# Phosphosite changes in NMuMG mouse mammary epithelial cells overexpressing full-length Fgfr2 versus GFP (rows 1–204 of 409)

The mouse mammary epithelial line NMuMG was transduced to stably express either full-length Fgfr2, a receptor tyrosine kinase for fibroblast growth factors, or GFP as a control. Phosphopeptides from whole-cell digests were enriched by iron IMAC and quantified label-free. Full-length FGFR2 retains its C-terminal tail, encoded by exon 18, which helps limit receptor signalling.

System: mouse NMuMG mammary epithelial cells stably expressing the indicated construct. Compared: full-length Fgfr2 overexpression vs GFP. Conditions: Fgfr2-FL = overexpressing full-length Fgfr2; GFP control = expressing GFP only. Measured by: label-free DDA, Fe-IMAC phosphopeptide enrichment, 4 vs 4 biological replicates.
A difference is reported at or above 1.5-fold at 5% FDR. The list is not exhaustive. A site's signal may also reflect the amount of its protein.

Of 7654 phosphorylation sites compared, 302 were higher and 107 lower in “Fgfr2-FL” than in “GFP control”.

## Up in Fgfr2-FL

| Gene name | Residue | Accession | Protein | Factor | Same direction in |
| --- | --- | --- | --- | --- | --- |
| Ifitm3 | Y27 | Q9CQW9 | Interferon-induced transmembrane protein 3 | 18x | 4/4 |
| Rab2a | Y3 | P53994 | Ras-related protein Rab-2A | 5.8x | 4/4 |
| Supt6h | T1718 | Q62383 | Transcription elongation factor SPT6 | 5.6x | 3/3 |
| Epha2 | S902 | Q03145 | Ephrin type-A receptor 2 | 5.5x | 4/4 |
| Rps6ka3 | S715 | P18654 | Ribosomal protein S6 kinase alpha-3 | 4.8x | 4/4 |
| Prune2 | S2850 | Q52KR3 | Protein prune homolog 2 | 4.4x | 3/3 |
| Gga2 | S418 | Q6P5E6 | ADP-ribosylation factor-binding protein GGA2 | 4.2x | 4/4 |
| Slc38a2 | Y41 | Q8CFE6 | Sodium-coupled neutral amino acid symporter 2 | 3.9x | 4/4 |
| Calm3 | Y100 | P0DP28 | Calmodulin-3 | 3.8x | 4/4 |
| Cav1 | Y14 | P49817 | Caveolin-1 | 3.7x | 4/4 |
| Prune2 | S1876 | Q52KR3 | Protein prune homolog 2 | 3.5x | 4/4 |
| Ctnnd1 | Y96 | P30999 | Catenin delta-1 | 3.5x | 4/4 |
| Spp1 | S288 | P10923 | Osteopontin | 3.5x | 4/4 |
| Snip1 | S89 | Q8BIZ6 | Smad nuclear-interacting protein 1 | 3.2x | 2/2 |
| Sipa1l1 | S208 | Q8C0T5 | Signal-induced proliferation-associated 1-like protein 1 | 3.1x | 3/3 |
| Tmsb4x | T29 | P20065 | Thymosin beta-4 | 3x | 4/4 |
| Irs2 | S362 | P81122 | Insulin receptor substrate 2 | 2.8x | 4/4 |
| Pcdh19 | S1134 | Q80TF3 | Protocadherin-19 | 2.8x | 3/3 |
| Cdc42ep3 | S108 | Q9CQC5 | Cdc42 effector protein 3 | 2.8x | 4/4 |
| Atf2 | S94 | P16951 | Cyclic AMP-dependent transcription factor ATF-2 | 2.8x | 4/4 |
| Peak1 | S569 | Q69Z38 | Inactive tyrosine-protein kinase PEAK1 | 2.7x | 4/4 |
| Synpo | S672 | Q8CC35 | Synaptopodin | 2.7x | 4/4 |
| Samhd1 | T56 | Q60710 | Deoxynucleoside triphosphate triphosphohydrolase SAMHD1 | 2.6x | 4/4 |
| Lysmd2 | S24 | Q9D7V2 | LysM and putative peptidoglycan-binding domain-containing protein 2 | 2.6x | 4/4 |
| Cfl1 | Y140 | P18760 | Cofilin-1 | 2.6x | 4/4 |
| Axl | Y696 | Q00993 | Tyrosine-protein kinase receptor UFO | 2.6x | 2/2 |
| Axl | Y697 | Q00993 | Tyrosine-protein kinase receptor UFO | 2.6x | 2/2 |
| Stat1 | S727 | P42225 | Signal transducer and activator of transcription 1 | 2.5x | 4/4 |
| Frs2 | S503 | Q8C180 | Fibroblast growth factor receptor substrate 2 | 2.5x | 4/4 |
| Afdn | S1795 | Q9QZQ1 | Afadin | 2.4x | 4/4 |
| Epha2 | S898 | Q03145 | Ephrin type-A receptor 2 | 2.4x | 4/4 |
| Sh3kbp1 | S631 | Q8R550 | SH3 domain-containing kinase-binding protein 1 | 2.4x | 4/4 |
| Rab1b | Y5 | Q9D1G1 | Ras-related protein Rab-1B | 2.4x | 4/4 |
| Spg21 | S304 | Q9CQC8 | Maspardin | 2.4x | 4/4 |
| Rtkn | S520 | Q8C6B2 | Rhotekin | 2.4x | 4/4 |
| Pstpip1 | S318 | P97814 | Proline-serine-threonine phosphatase-interacting protein 1 | 2.4x | 2/2 |
| Reps1 | S708 | O54916 | RalBP1-associated Eps domain-containing protein 1 | 2.4x | 4/4 |
| Septin9 | T49 | Q80UG5 | Septin-9 | 2.4x | 4/4 |
| Mark2 | S409 | Q05512 | Serine/threonine-protein kinase MARK2 | 2.4x | 4/4 |
| Marcksl1 | T85 | P28667 | MARCKS-related protein | 2.3x | 4/4 |
| Ackr3 | S350 | P56485 | Atypical chemokine receptor 3 | 2.3x | 3/3 |
| Map2 | S1787 | P20357 | Microtubule-associated protein 2 | 2.2x | 4/4 |
| Eef1g | S387 | Q9D8N0 | Elongation factor 1-gamma | 2.2x | 4/4 |
| Ppp1r12a | S507 | Q9DBR7 | Protein phosphatase 1 regulatory subunit 12A | 2.2x | 4/4 |
| Marcksl1 | S104 | P28667 | MARCKS-related protein | 2.2x | 4/4 |
| Synpo | S833 | Q8CC35 | Synaptopodin | 2.1x | 4/4 |
| Synpo | S567 | Q8CC35 | Synaptopodin | 2.1x | 4/4 |
| Peak1 | S565 | Q69Z38 | Inactive tyrosine-protein kinase PEAK1 | 2.1x | 4/4 |
| Epb41l1 | S546 | Q9Z2H5 | Band 4.1-like protein 1 | 2.1x | 4/4 |
| Jcad | S980 | Q5DTX6 | Junctional cadherin 5-associated protein | 2.1x | 4/4 |
| Flna | S968 | Q8BTM8 | Filamin-A | 2.1x | 4/4 |
| Svil | S666 | Q8K4L3 | Supervillin | 2.1x | 4/4 |
| Septin6 | S416 | Q9R1T4 | Septin-6 | 2.1x | 4/4 |
| Nherf1 | S2 | P70441 | Na(+)/H(+) exchange regulatory cofactor NHE-RF1 | 2.1x | 4/4 |
| Pdlim2 | T276 | Q8R1G6 | PDZ and LIM domain protein 2 | 2.1x | 4/4 |
| Septin9 | T143 | Q80UG5 | Septin-9 | 2.1x | 4/4 |
| Lmnb1 | S14 | P14733 | Lamin-B1 | 2x | 4/4 |
| Wnk1 | S172 | P83741 | Serine/threonine-protein kinase WNK1 | 2x | 2/2 |
| Tns3 | Y773 | Q5SSZ5 | Tensin-3 | 2x | 4/4 |
| Pdlim2 | S199 | Q8R1G6 | PDZ and LIM domain protein 2 | 2x | 4/4 |
| Sh3pxd2b | S672 | A2AAY5 | SH3 and PX domain-containing protein 2B | 2x | 4/4 |
| Nedd4l | S371 | Q8CFI0 | E3 ubiquitin-protein ligase NEDD4-like | 2x | 4/4 |
| Synpo | S535 | Q8CC35 | Synaptopodin | 2x | 4/4 |
| Wdr44 | S3 | Q6NVE8 | WD repeat-containing protein 44 | 2x | 4/4 |
| Slc15a4 | S299 | Q91W98 | Solute carrier family 15 member 4 | 2x | 4/4 |
| Znrf2 | S141 | Q71FD5 | E3 ubiquitin-protein ligase ZNRF2 | 1.9x | 4/4 |
| Tns3 | S894 | Q5SSZ5 | Tensin-3 | 1.9x | 4/4 |
| Slc12a7 | T973 | Q9WVL3 | Solute carrier family 12 member 7 | 1.9x | 4/4 |

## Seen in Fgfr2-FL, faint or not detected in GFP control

| Gene | Residue | Accession | Name | Replicates detected |
| --- | --- | --- | --- | --- |
| Fgfr2 | S453 | P21803 | Fibroblast growth factor receptor 2 | 4/4 |
| Fgfr2 | Y656 | P21803 | Fibroblast growth factor receptor 2 | 4/4 |
| Fgfr2 | Y657 | P21803 | Fibroblast growth factor receptor 2 | 4/4 |
| Fgfr2 | S452 | P21803 | Fibroblast growth factor receptor 2 | 4/4 |
| Eif1 | Y30 | P48024 | Eukaryotic translation initiation factor 1 | 4/4 |
| Guk1 | Y53 | Q64520 | Guanylate kinase | 4/4 |
| Ifitm3 | Y20 | Q9CQW9 | Interferon-induced transmembrane protein 3 | 4/4 |
| Myof | Y458 | Q69ZN7 | Myoferlin | 4/4 |
| Hgs | Y132 | Q99LI8 | Hepatocyte growth factor-regulated tyrosine kinase substrate | 4/4 |
| Cav1 | Y6 | P49817 | Caveolin-1 | 4/4 |
| Fgfr2 | Y586 | P21803 | Fibroblast growth factor receptor 2 | 4/4 |
| Phactr4 | S148 | Q501J7 | Phosphatase and actin regulator 4 | 4/4 |
| Rps27 | Y31 | Q6ZWU9 | Small ribosomal subunit protein eS27 | 4/4 |
| Rab11a | Y8 | P62492 | Ras-related protein Rab-11A | 4/4 |
| Anxa2 | Y316 | P07356 | Annexin A2 | 4/4 |
| Ezh2 | S362 | Q61188 | Histone-lysine N-methyltransferase EZH2 | 4/4 |
| Prune2 | S2710 | Q52KR3 | Protein prune homolog 2 | 4/4 |
| Sh3kbp1 | S553 | Q8R550 | SH3 domain-containing kinase-binding protein 1 | 4/4 |
| Fgfr2 | S587 | P21803 | Fibroblast growth factor receptor 2 | 4/4 |
| Ppp1r9b | S100 | Q6R891 | Neurabin-2 | 4/4 |
| Pin4 | Y122 | Q9CWW6 | Peptidyl-prolyl cis-trans isomerase NIMA-interacting 4 | 4/4 |
| Tln1 | Y70 | P26039 | Talin-1 | 4/4 |
| Rps6ka3 | T577 | P18654 | Ribosomal protein S6 kinase alpha-3 | 4/4 |
| Slc4a2 | S445 | P13808 | Anion exchange protein 2 | 4/4 |
| Coro1c | Y301 | Q9WUM4 | Coronin-1C | 4/4 |
| Fgfr2 | T419 | P21803 | Fibroblast growth factor receptor 2 | 4/4 |
| Axl | Y815 | Q00993 | Tyrosine-protein kinase receptor UFO | 4/4 |
| Zbp1 | S384 | Q9QY24 | Z-DNA-binding protein 1 | 4/4 |
| Dlg3 | Y705 | P70175 | Disks large homolog 3 | 4/4 |
| Arpp19 | Y59 | P56212 | cAMP-regulated phosphoprotein 19 | 4/4 |
| Hdlbp | Y437 | Q8VDJ3 | Vigilin | 4/4 |
| Slc35b3 | Y11 | Q922Q5 | Adenosine 3'-phospho 5'-phosphosulfate transporter 2 | 4/4 |
| Fgfr2 | Y588 | P21803 | Fibroblast growth factor receptor 2 | 4/4 |
| Hgs | Y334 | Q99LI8 | Hepatocyte growth factor-regulated tyrosine kinase substrate | 4/4 |
| Myh9 | Y9 | Q8VDD5 | Myosin-9 | 4/4 |
| Ptpn11 | Y62 | P35235 | Tyrosine-protein phosphatase non-receptor type 11 | 4/4 |
| Epb41l2 | Y606 | O70318 | Band 4.1-like protein 2 | 4/4 |
| Errfi1 | Y393 | Q99JZ7 | ERBB receptor feedback inhibitor 1 | 4/4 |
| Ncor2 | S2410 | Q9WU42 | Nuclear receptor corepressor 2 | 4/4 |
| Lasp1 | Y57 | Q61792 | LIM and SH3 domain protein 1 | 4/4 |
| Kct2 | Y237 | Q8K201 | Keratinocyte-associated transmembrane protein 2 | 4/4 |
| Add2 | Y489 | Q9QYB8 | Beta-adducin | 4/4 |
| Epha2 | S900 | Q03145 | Ephrin type-A receptor 2 | 4/4 |
| Bcl9l | S118 | Q67FY2 | B-cell CLL/lymphoma 9-like protein | 4/4 |
| Bud31 | Y97 | Q6PGH1 | Protein BUD31 homolog | 4/4 |
| Nfx1 | S51 | B1AY10 | Transcriptional repressor NF-X1 | 4/4 |
| Casp12 | S104 | O08736 | Caspase-12 | 4/4 |
| Crtc1 | S421 | Q68ED7 | CREB-regulated transcription coactivator 1 | 4/4 |
| Pdcd4 | S68 | Q61823 | Programmed cell death protein 4 | 4/4 |
| Fam110c | S350 | Q8VE94 | Protein FAM110C | 4/4 |
| Twist1 | S68 | P26687 | Twist-related protein 1 | 4/4 |
| Sorbs3 | S669 | Q9R1Z8 | Vinexin | 4/4 |
| Basp1 | S173 | Q91XV3 | Brain acid soluble protein 1 | 4/4 |
| Atp5pd | Y150 | Q9DCX2 | ATP synthase peripheral stalk subunit d, mitochondrial | 4/4 |
| Fgfr2 | Y608 | P21803 | Fibroblast growth factor receptor 2 | 4/4 |
| Ppfibp1 | S959 | Q8C8U0 | Liprin-beta-1 | 4/4 |
| Phactr4 | T146 | Q501J7 | Phosphatase and actin regulator 4 | 4/4 |
| Egfr | Y1172 | Q01279 | Epidermal growth factor receptor | 4/4 |
| Dlg1 | Y761 | Q811D0 | Disks large homolog 1 | 4/4 |
| Irgm1 | Y22 | Q60766 | Immunity-related GTPase family M protein 1 | 4/4 |
| Ptpn11 | Y279 | P35235 | Tyrosine-protein phosphatase non-receptor type 11 | 4/4 |
| Afdn | Y1230 | Q9QZQ1 | Afadin | 4/4 |
| Cdc42ep1 | Y349 | Q91W92 | Cdc42 effector protein 1 | 4/4 |
| Speg | T2847 | Q62407 | Striated muscle-specific serine/threonine-protein kinase | 4/4 |
| Cdc20 | S41 | Q9JJ66 | Cell division cycle protein 20 homolog | 4/4 |
| Ccdc88a | Y1801 | Q5SNZ0 | Girdin | 4/4 |
| Flna | S2526 | Q8BTM8 | Filamin-A | 4/4 |
| Pgk1 | Y196 | P09411 | Phosphoglycerate kinase 1 | 4/4 |

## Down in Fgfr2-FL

| Symbol | Residue | Accession | Protein name | Factor | Same direction in |
| --- | --- | --- | --- | --- | --- |
| Ranbp1 | S14 | P34022 | Ran-specific GTPase-activating protein | 11x | 2/2 |
| Srsf2 | S189 | Q62093 | Serine/arginine-rich splicing factor 2 | 7.9x | 2/2 |
| Mia2 | S1124 | Q91ZV0 | Melanoma inhibitory activity protein 2 | 4.6x | 4/4 |
| Mybbp1a | S1318 | Q7TPV4 | Myb-binding protein 1A | 2.9x | 3/3 |
| Krt7 | S32 | Q9DCV7 | Keratin, type II cytoskeletal 7 | 2.7x | 2/2 |
| Abcc1 | S927 | O35379 | Multidrug resistance-associated protein 1 | 2.7x | 2/2 |
| Llgl2 | S1006 | Q3TJ91 | LLGL scribble cell polarity complex component 2 | 2.5x | 4/4 |
| Nhsl3 | S143 | A2A7S8 | NHS-like protein 3 | 2.4x | 4/4 |
| Shtn1 | S249 | Q8K2Q9 | Shootin-1 | 2.4x | 4/4 |
| Eps8l2 | S242 | Q99K30 | Epidermal growth factor receptor kinase substrate 8-like protein 2 | 2.3x | 2/2 |
| Eps8l2 | S720 | Q99K30 | Epidermal growth factor receptor kinase substrate 8-like protein 2 | 2.3x | 3/3 |
| Bag6 | S986 | Q9Z1R2 | Large proline-rich protein BAG6 | 2.3x | 4/4 |
| Osbp | S380 | Q3B7Z2 | Oxysterol-binding protein 1 | 2.3x | 2/2 |
| Map3k20 | S634 | Q9ESL4 | Mitogen-activated protein kinase kinase kinase 20 | 2.2x | 3/3 |
| Igf2bp1 | S181 | O88477 | Insulin-like growth factor 2 mRNA-binding protein 1 | 2.2x | 4/4 |
| Itgb4 | S1327 | A2A863 | Integrin beta-4 | 2.2x | 4/4 |
| Eps8l2 | S573 | Q99K30 | Epidermal growth factor receptor kinase substrate 8-like protein 2 | 2.1x | 4/4 |
| Hirip3 | S238 | Q8BLH7 | HIRA-interacting protein 3 | 2.1x | 3/3 |
| Tk1 | S13 | P04184 | Thymidine kinase, cytosolic | 2.1x | 4/4 |
| Lmnb1 | S17 | P14733 | Lamin-B1 | 2.1x | 2/2 |
| Llgl2 | S1022 | Q3TJ91 | LLGL scribble cell polarity complex component 2 | 2.1x | 4/4 |
| Nkx2-3 | S5 | P97334 | Homeobox protein Nkx-2.3 | 2.1x | 4/4 |
| Fam83b | S388 | Q0VBM2 | Protein FAM83B | 2.1x | 2/2 |
| Fam83b | S664 | Q0VBM2 | Protein FAM83B | 2x | 2/2 |
| Mki67 | S162 | E9PVX6 | Proliferation marker protein Ki-67 | 2x | 4/4 |
| Dsn1 | S79 | Q9CYC5 | Kinetochore-associated protein DSN1 homolog | 2x | 2/2 |
| Tjp1 | S166 and/or S168 | P39447 | Tight junction protein 1 | 2x | 4/4 |
| Niban1 | S595 | Q3UW53 | Protein Niban 1 | 2x | 4/4 |
| Cobll1 | S395 | Q3UMF0 | Cordon-bleu protein-like 1 | 2x | 2/2 |
| Myrf | S294 | Q3UR85 | Myelin regulatory factor | 2x | 3/3 |
| Evpl | S2026 | Q9D952 | Envoplakin | 1.9x | 4/4 |
| Fam83b | S466 | Q0VBM2 | Protein FAM83B | 1.9x | 4/4 |
| Slk | S777 | O54988 | STE20-like serine/threonine-protein kinase | 1.9x | 4/4 |
| Nol9 | S88 | Q3TZX8 | Polynucleotide 5'-hydroxyl-kinase NOL9 | 1.9x | 4/4 |
| Custos | S139 | Q3UY34 | Protein CUSTOS | 1.9x | 2/2 |
| Nbeal2 | T1855 | Q6ZQA0 | Neurobeachin-like protein 2 | 1.9x | 3/3 |
| Plcl2 | S107 | Q8K394 | Inactive phospholipase C-like protein 2 | 1.9x | 3/3 |
| Cpeb2 | S21 | Q812E0 | Cytoplasmic polyadenylation element-binding protein 2 | 1.9x | 4/4 |
| Nolc1 | T212 | E9Q5C9 | Nucleolar and coiled-body phosphoprotein 1 | 1.8x | 4/4 |
| Sfr1 | S115 | Q8BP27 | Swi5-dependent recombination DNA repair protein 1 homolog | 1.8x | 4/4 |
| Incenp | S72 | Q9WU62 | Inner centromere protein | 1.8x | 4/4 |
| Epha2 | S374 | Q03145 | Ephrin type-A receptor 2 | 1.8x | 3/3 |
| Plekha6 | S448 | Q7TQG1 | Pleckstrin homology domain-containing family A member 6 | 1.8x | 4/4 |
| Wee1 | T190 | P47810 | Wee1-like protein kinase | 1.8x | 3/3 |
| Ect2 | T359 | Q07139 | Protein ECT2 | 1.8x | 4/4 |
| Hells | S486 | Q60848 | Lymphocyte-specific helicase | 1.8x | 4/4 |
| Cd2ap | S86 | Q9JLQ0 | CD2-associated protein | 1.8x | 3/3 |
| Cd2ap | S514 | Q9JLQ0 | CD2-associated protein | 1.8x | 4/4 |
| Anln | S66 | Q8K298 | Anillin | 1.7x | 3/3 |
| Tjp3 | S111 | Q9QXY1 | Tight junction protein ZO-3 | 1.7x | 4/4 |
| Wdr62 | T1364 | Q3U3T8 | WD repeat-containing protein 62 | 1.7x | 2/2 |
| Mki67 | S337 | E9PVX6 | Proliferation marker protein Ki-67 | 1.7x | 4/4 |
| Kiaa1671 | S62 | Q8BRV5 | Uncharacterized protein KIAA1671 | 1.7x | 2/2 |
| Prc1 | T470 | Q99K43 | Protein regulator of cytokinesis 1 | 1.7x | 4/4 |
| Tjp3 | S195 | Q9QXY1 | Tight junction protein ZO-3 | 1.7x | 4/4 |
| Nolc1 | T610 | E9Q5C9 | Nucleolar and coiled-body phosphoprotein 1 | 1.7x | 4/4 |
| Plcl2 | T585 | Q8K394 | Inactive phospholipase C-like protein 2 | 1.7x | 4/4 |
| Cgn | S147 | P59242 | Cingulin | 1.7x | 3/3 |
| Ablim1 | S479 | Q8K4G5 | Actin-binding LIM protein 1 | 1.7x | 3/3 |
| Ect2 | S865 | Q07139 | Protein ECT2 | 1.7x | 4/4 |
| Baiap2l1 | S421 | Q9DBJ3 | BAR/IMD domain-containing adapter protein 2-like 1 | 1.7x | 2/2 |
| Shc1 | S139 | P98083 | SHC-transforming protein 1 | 1.7x | 4/4 |
| Phldb2 | S465 | Q8K1N2 | Pleckstrin homology-like domain family B member 2 | 1.7x | 4/4 |
| Xrcc1 | S228 | Q60596 | DNA repair protein XRCC1 | 1.7x | 4/4 |
| Rrm2 | S20 | P11157 | Ribonucleoside-diphosphate reductase subunit M2 | 1.7x | 4/4 |
| Tjp1 | S912 | P39447 | Tight junction protein 1 | 1.7x | 4/4 |
| Numa1 | T2037 | E9Q7G0 | Nuclear mitotic apparatus protein 1 | 1.7x | 4/4 |
| Pak1ip1 | S361 | Q9DCE5 | p21-activated protein kinase-interacting protein 1 | 1.6x | 4/4 |

Fgfr2 sites, including the activation-loop tyrosines Y656 and Y657, are detected only in the overexpressing cells and largely reflect the transgene. Other rising sites fall on known receptor-signalling adaptors and substrates such as Frs2, Ptpn11 (SHP2), Irs2, Cav1 and the RSK kinase Rps6ka3.